GTP pyrophosphokinase (SAUSA300_1590), Staphylococcus aureus

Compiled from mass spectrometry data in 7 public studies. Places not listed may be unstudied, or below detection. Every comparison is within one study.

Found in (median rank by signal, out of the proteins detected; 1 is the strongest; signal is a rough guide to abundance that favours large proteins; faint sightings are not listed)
cultured cells [no. 620 of 1400 (7 studies, 240 to 800)]

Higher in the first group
Staphylococcus aureus JE2 (MRSA) cultures grown on agar | growth on bovine serum vs growth on BHI | 3.2x (n=5)
Staphylococcus aureus JE2 (MRSA) cultures grown on agar | growth in milk vs growth on BHI | 3x (n=5)